RAB1A, member RAS oncogene family (rab1ab), Danio rerio

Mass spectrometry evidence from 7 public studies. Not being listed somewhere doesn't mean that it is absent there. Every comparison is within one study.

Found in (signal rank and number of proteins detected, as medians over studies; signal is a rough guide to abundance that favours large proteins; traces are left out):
• testis — no. 130 of 1100 (1 study)
• endothelial cells — no. 210 of 2000 (1 study)
• eye — no. 350 of 2700 (1 study)
• liver — no. 960 of 3000 (2 studies, 280 to 1600)
• PAC2 cells — no. 1500 of 6400 (1 study)
• ventricle — no. 1400 of 5000 (1 study)
• atrium — no. 1400 of 5300 (1 study)

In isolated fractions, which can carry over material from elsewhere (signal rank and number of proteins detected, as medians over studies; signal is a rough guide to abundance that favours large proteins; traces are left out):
• lens, nucleus — no. 380 of 1500 (1 study)
• lens, cortex — no. 390 of 1600 (1 study)